**Mitochondrial aldehyde dehydrogenase ALDH2a (P0617A09.7-2), Oryza sativa**

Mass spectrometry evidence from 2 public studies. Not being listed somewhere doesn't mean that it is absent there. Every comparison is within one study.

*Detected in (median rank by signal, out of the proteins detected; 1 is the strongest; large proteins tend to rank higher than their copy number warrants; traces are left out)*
- seed | rank 1400 of 6000 (1 study)
- leaf | rank 4000 of 7700 (2 studies, 2700 to 5300)

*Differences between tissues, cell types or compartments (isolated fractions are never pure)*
- Oryza sativa | seed vs leaf | 6.1-fold higher (n=3)